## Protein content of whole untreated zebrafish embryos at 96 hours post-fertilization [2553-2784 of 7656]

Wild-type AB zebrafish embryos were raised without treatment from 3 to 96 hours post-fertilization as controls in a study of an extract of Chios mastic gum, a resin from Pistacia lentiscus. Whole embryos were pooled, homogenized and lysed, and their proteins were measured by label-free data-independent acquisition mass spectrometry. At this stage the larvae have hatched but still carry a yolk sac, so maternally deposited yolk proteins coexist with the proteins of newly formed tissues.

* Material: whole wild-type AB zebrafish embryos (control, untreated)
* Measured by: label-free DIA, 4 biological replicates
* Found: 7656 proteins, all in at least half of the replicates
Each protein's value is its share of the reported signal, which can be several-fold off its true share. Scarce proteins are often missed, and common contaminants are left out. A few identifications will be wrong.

rank	gene	protein	abundance (ppm)
2553	acbd6	Acyl-CoA-binding domain-containing protein 6	30
2554	lactb	Serine beta-lactamase-like protein LACTB, mitochondrial isoform X1	30
2555	fb96a03	Pumilio RNA-binding family member 1	30
2556	ch1073-291c23.1	Vitrin isoform X1	30
2557	si:ch211-256m1.8	Isoaspartyl peptidase/L-asparaginase	30
2558	wu:fj91a07	RING finger protein 113A	30
2559	si:ch211-131c14.1	Alpha-mannosidase	30
2560	arl8ba	ADP-ribosylation factor-like protein 8B-A	30
2561	ddx24	ATP-dependent RNA helicase	30
2562	wu:fb96g03	C-terminal-binding protein 2 isoform 1	30
2563	wu:fc44c02	Cathepsin H	30
2564	si:dkey-4e7.3	Uncharacterized protein isoform X1	30
2565	si:ch73-122g19.1	C-type lectin domain family 4 member K-like	30
2566	zgc:92648	DnaJ (Hsp40) homolog, subfamily C, member 9	30
2567	ndc1	Nucleoporin NDC1	30
2568	zgc:194766	Lipase maturation factor	30
2569	zgc:136869	GMP reductase	30
2570	MAT2AA	S-adenosylmethionine synthase	30
2571	zgc:63517	RNA helicase	30
2572	zgc:63743	ARP5 actin-related protein 5 homolog	30
2573	hspa14	Heat shock 70 kDa protein 14	30
2574	wu:fb23g06	Farnesyl pyrophosphate synthase	30
2575	carhsp1	Calcium-regulated heat-stable protein 1	30
2576	zgc:55813	Solute carrier family 3 (Amino acid transporter heavy chain), member 2b isoform X1	30
2577	prr36a	Mucin-4	30
2578	mt-nd5	NADH-ubiquinone oxidoreductase chain 5	30
2579	zgc:110313	Replication factor C (activator 1) 5	30
2580	zgc:100819	Ectonucleoside triphosphate diphosphohydrolase 1	30
2581	glmnl	Glomulin isoform X1	30
2582	zgc:55409	Transportin-3	30
2583	wu:fb61d08	Clathrin light chain	30
2584	mrpl24	Large ribosomal subunit protein uL24m	30
2585	nudcd1	NudC domain-containing protein 1	30
2586	zgc:114172	NADH dehydrogenase [ubiquinone] 1 alpha subcomplex subunit 5	30
2587	fam168a	Protein FAM168A isoform X1	30
2588	zgc:162272	26S proteasome non-ATPase regulatory subunit 14	30
2589	rcv2a	Recoverin	30
2590	si:dkey-216e9.4	BAG family molecular chaperone regulator 1	30
2591	tmem65	Transmembrane protein 65	30
2592	myo1b	Unconventional myosin-Ib isoform X1	30
2593	usp9	ubiquitinyl hydrolase 1	30
2594	si:ch211-92l17.2	Exocyst complex component Sec8	30
2595	hexb	Beta-hexosaminidase	30
2596	zgc:163053	D-beta-hydroxybutyrate dehydrogenase, mitochondrial	30
2597	rrm2	Ribonucleoside-diphosphate reductase subunit M2	30
2598	pum3	Pumilio homolog 3	30
2599	zgc:110010	Glutathione reductase	30
2600	zgc:55522	Thioredoxin domain-containing 9	30
2601	si:dkey-9a20.6	Hematopoietic cell-specific Lyn substrate 1	30
2602	caska	Peripheral plasma membrane protein CASK isoform X1	30
2603	smap1	Stromal membrane-associated protein 1 isoform X1	30
2604	si:dkeyp-115a10.1	peptidylprolyl isomerase	30
2605	tbc1d24	TBC1 domain family member 24	29
2606	zgc:110211	Cyclic AMP-responsive element-binding protein 1 isoform X1	29
2607	kmt2d	[histone H3]-lysine(4) N-methyltransferase	29
2608	rabep1	Rab GTPase-binding effector protein 1 isoform X1	29
2609	ppp2r2d	Serine/threonine-protein phosphatase 2A 55 kDa regulatory subunit B delta isoform	29
2610	zgc:162401	28S ribosomal protein S11, mitochondrial	29
2611	qdprb1	Dihydropteridine reductase	29
2612	sult1st1	Cytosolic sulfotransferase 1	29
2613	ik:tdsubc_2c8	Ribulose-phosphate 3-epimerase	29
2614	zgc:92770	Large ribosomal subunit protein uL11	29
2615	parga	poly(ADP-ribose) glycohydrolase	29
2616	zgc:162816	Uncharacterized protein LOC571260 isoform X1	29
2617	sap30l	Histone deacetylase complex subunit SAP30L	29
2618	GLYT2	Transporter	29
2619	zgc:136891	Core histone macro-H2A	29
2620	iws1	Protein IWS1 homolog isoform X1	29
2621	fbp2	fructose-bisphosphatase	29
2622	wu:fd16e06	Alkylglycerone-phosphate synthase	29
2623	RABAC1	PRA1 family protein	29
2624	gnl3	Guanine nucleotide-binding protein-like 3	29
2625	srsf10a	Serine/arginine-rich splicing factor 10-like isoform X1	29
2626	zgc:171263	Protein S100	29
2627	zgc:77375	Haloacid dehalogenase-like hydrolase domain-containing 5	29
2628	sb:cb155	ATP-dependent RNA helicase	29
2629	wu:fb06g12	Developmentally-regulated GTP-binding protein 1	29
2630	si:ch211-214j24.9	Clathrin coat assembly protein AP180 isoform X1	29
2631	slmapb	Sarcolemma associated protein b isoform X1	29
2632	stx18	Syntaxin-18	29
2633	si:dkeyp-121d4.3	Si:dkeyp-121d4.3	29
2634	rangap1	Ran GTPase-activating protein 1	29
2635	tsfm	Elongation factor Ts, mitochondrial	29
2636	prxl2a	Peroxiredoxin-like 2A	29
2637	mob1a	MOB kinase activator 1A isoform X1	29
2638	zgc:153675	Uncharacterized protein isoform X1	29
2639	LOC100333835	Kinesin-like protein	29
2640	zgc:55535	Peptidyl-prolyl cis-trans isomerase G	29
2641	emc2	ER membrane protein complex subunit 2	29
2642	sgut1	Protein SGT1 homolog	29
2643	ube2z	Ubiquitin-conjugating enzyme E2 Z	29
2644	wu:fb07f02	3-hydroxyisobutyrate dehydrogenase	29
2645	zmp:0000000846	Tenascin-like isoform X1	29
2646	scaf4a	SR-related CTD-associated factor 4a	29
2647	sb:cb814	Glutathione synthetase	29
2648	ago1	Protein argonaute-1 isoform X1	29
2649	zgc:110679	Myosin, light chain 10, regulatory	29
2650	mrps9	28S ribosomal protein S9, mitochondrial	29
2651	zgc:73085	Phosphodiesterase	29
2652	wu:fb77f12	non-specific serine/threonine protein kinase	29
2653	si:dkeyp-69b9.6	Si:dkeyp-69b9.6	29
2654	si:dkey-217k21.3	Conserved oligomeric Golgi complex subunit 5	29
2655	ubl4a	Ubiquitin-like protein 4A	29
2656	tpip	Phosphatidylinositol-3,4,5-trisphosphate 3-phosphatase TPTE2 isoform X1	29
2657	tcerg1b	Transcription elongation regulator 1 isoform X1	29
2658	tubgl	Tubulin gamma chain	29
2659	dnase1l4.1	Deoxyribonuclease	29
2660	chd7	DNA helicase	29
2661	hexim1	Protein HEXIM1	29
2662	bZ1M12.3	Junctophilin	29
2663	fc18f11	Tetraspanin	29
2664	tfr1a	Transferrin receptor protein 1	29
2665	cb116	Acetyl-CoA carboxylase kinase	29
2666	qki2	Protein quaking-B	28
2667	im:7151442	folate gamma-glutamyl hydrolase	28
2668	acin1a	Apoptotic chromatin condensation inducer in the nucleus isoform X1	28
2669	nmt2	Glycylpeptide N-tetradecanoyltransferase 2	28
2670	fi89g10	RNA binding motif protein 12B	28
2671	tmem11	Transmembrane protein 11, mitochondrial	28
2672	zgc:171967	Neutral alpha-glucosidase AB	28
2673	rplp2	Large ribosomal subunit protein P2	28
2674	hcrtr2	Spermatogenesis-associated serine-rich protein 2	28
2675	zgc:56499	Ras-related GTP-binding protein	28
2676	LOC100333482	Tubulin polymerization-promoting protein	28
2677	pfkm	ATP-dependent 6-phosphofructokinase	28
2678	si:dkey-77p13.2	Nudix (nucleoside diphosphate-linked moiety X)-type motif 14	28
2679	rufy3	Protein RUFY3 isoform X1	28
2680	zp3c	Zona pellucida sperm-binding protein 3	28
2681	zgc:77670	Transmembrane protein 33	28
2682	top3b	DNA topoisomerase	28
2683	fermt1	FERM domain-containing kindlin 1	28
2684	braf	Uridylate-specific endoribonuclease	28
2685	otx2	Homeobox protein OTX2	28
2686	si:dkey-165i4.1	Ataxin-2	28
2687	zgc:63792	chitinase	28
2688	colgalt1	Procollagen galactosyltransferase 1	28
2689	fth1	Ferritin	28
2690	wu:fb70e09	Plasminogen	28
2691	zgc:165641	Phosphoinositide phospholipase C	28
2692	cb595	dihydrofolate reductase	28
2693	zgc:101604	Cyclin-dependent kinase 5	28
2694	fj61d01	Large ribosomal subunit protein uL3m	28
2695	id:ibd3446	Uncharacterized protein LOC445063	28
2696	zgc:113089	Adenylyl cyclase-associated protein	28
2697	zgc:101647	Mitochondrial-processing peptidase subunit alpha	28
2698	si:ch211-250g4.3	Nesprin-1 isoform X1	28
2699	NDPK-Z7	Nucleoside diphosphate kinase 7	28
2700	zgc:171845	Doublecortin-like kinase 1b	28
2701	ggcx	Vitamin K-dependent gamma-carboxylase	28
2702	eif3ja	Eukaryotic translation initiation factor 3 subunit J-A	28
2703	im:6893135	Coiled-coil domain-containing 9	28
2704	wu:fb79f05	ubiquitinyl hydrolase 1	28
2705	med20	Mediator of RNA polymerase II transcription subunit 20	28
2706	zgc:92385	3-ketoacyl-CoA thiolase, peroxisomal	28
2707	sec24a	Protein transport protein Sec24A isoform X1	28
2708	gsk3a	[tau protein] kinase	28
2709	cldn7b	Claudin-7-B	28
2710	si:ch211-11k18.4	Si:ch211-11k18.4	28
2711	wu:fb58f07	Uncharacterized protein LOC100009654	28
2712	dnm1b	dynamin GTPase	28
2713	LOC555321	Pre-mRNA-splicing factor SYF1	28
2714	zgc:101610	deoxyribose-phosphate aldolase	28
2715	fc46a11	GDP-fucose protein O-fucosyltransferase 2	28
2716	cb314	Leucine-rich repeat-containing 17	28
2717	zgc:101541	Galactokinase	28
2718	cb959	Stathmin	28
2719	zgc:63957	Guanine nucleotide-binding protein (G protein), alpha-inhibiting activity polypeptide 1	28
2720	wu:fd50g11	ATP-dependent RNA helicase	28
2721	zgc:103751	Msi1 protein	28
2722	arvcfb	Armadillo repeat protein deleted in velo-cardio-facial syndrome isoform X1	28
2723	nherf1a	Na(+)/H(+) exchange regulatory cofactor NHE-RF	28
2724	zgc:73290	Interferon regulatory factor 2-binding protein-like	28
2725	LOC103909970	Hyaluronan and proteoglycan link protein 1-like	28
2726	llph	Protein LLP homolog	28
2727	scarb2b	Lysosome membrane protein 2	28
2728	zgc:66391	NADH dehydrogenase [ubiquinone] 1 alpha subcomplex subunit 11	28
2729	slc27a1	Long-chain fatty acid transport protein 1	28
2730	aldh9a1b	4-trimethylaminobutyraldehyde dehydrogenase B	28
2731	fb11g07	6-phosphogluconolactonase	28
2732	limch1a	LIM and calponin homology domains-containing protein 1 isoform X1	28
2733	fc44c01	Acyl-CoA dehydrogenase short chain	28
2734	rpe65b	All-trans-retinyl ester 13-cis isomerohydrolase	28
2735	cavin1a	Caveolae-associated protein 1a	28
2736	org	Oogenesis-related isoform X1	28
2737	zranb2	Zinc finger Ran-binding domain-containing protein 2	28
2738	Dp71	Dystrophin	28
2739	soul4	Heme-binding protein soul4	28
2740	chid1	Chitinase domain-containing protein 1	28
2741	si:dkeyp-98a7.8	Novel rhamnose binding lectin precursor	28
2742	wu:fa96f08	Transducin beta-like 2	27
2743	CNOT4	CCR4-NOT transcription complex subunit 4	27
2744	ddx52	ATP-dependent RNA helicase	27
2745	si:ch211-125e6.12	Si:ch211-125e6.12	27
2746	si:ch211-214g8.2	Cation-independent mannose 6-phosphate receptor	27
2747	hibch	3-hydroxyisobutyryl-CoA hydrolase, mitochondrial	27
2748	zgc:63624	TBC1 domain family member 5	27
2749	cb91	DNA (cytosine-5-)-methyltransferase	27
2750	pxn	Paxillin	27
2751	fabp10a	Fatty acid-binding protein 10-A, liver basic	27
2752	zgc:163091	Mitochondrial inner membrane protein OXA1L	27
2753	thoc1	THO complex subunit 1	27
2754	LOC100003546x	Collagen beta(1-O)galactosyltransferase 2	27
2755	mrpl10	Large ribosomal subunit protein uL10m	27
2756	PA28-gamma	Proteasome activator complex subunit 3	27
2757	wu:fj66f02	Adenosylhomocysteinase	27
2758	llgl2	LLGL scribble cell polarity complex component 2	27
2759	wu:fe49a05	poly(A)-specific ribonuclease	27
2760	im:7148817	Small nuclear ribonucleoprotein polypeptide B2	27
2761	pafah1b1a	Lissencephaly-1 homolog A	27
2762	sumo3/sumo3l	Small ubiquitin-related modifier 3	27
2763	zgc:111960	Homer protein homolog 2	27
2764	zgc:85932	Uncharacterized protein isoform X1	27
2765	fam114a1	Protein NOXP20 isoform X1	27
2766	fa10b06	tRNA (uracil(54)-C(5))-methyltransferase	27
2767	cb626	Phosphomannomutase	27
2768	si:dkey-40c11.2	Drebrin isoform X1	27
2769	ap1g1	AP-1 complex subunit gamma	27
2770	msl1b	Male-specific lethal 1 homolog isoform X1	27
2771	nup160	Nuclear pore complex protein Nup160	27
2772	meis1	Homeobox protein Meis2 isoform X1	27
2773	ass1	Argininosuccinate synthase	27
2774	eif4g2b	Eukaryotic translation initiation factor 4, gamma 2b	27
2775	im:7138144	Lipopolysaccharide-responsive and beige-like anchor protein isoform X1	27
2776	pnpo	pyridoxal 5'-phosphate synthase	27
2777	acy3.2	N-acyl-aromatic-L-amino acid amidohydrolase (carboxylate-forming) B	27
2778	zgc:73056	phosphopyruvate hydratase	27
2779	si:dkey-16i5.10	Ribosomal L1 domain-containing 1	27
2780	GCP3	Gamma-tubulin complex component	27
2781	habp4	Intracellular hyaluronan-binding protein 4	27
2782	ptpn11	Tyrosine-protein phosphatase non-receptor type	27
2783	Tcfubf	Nucleolar transcription factor 1 isoform X1	27
2784	tmem179b	Transmembrane protein 179B	27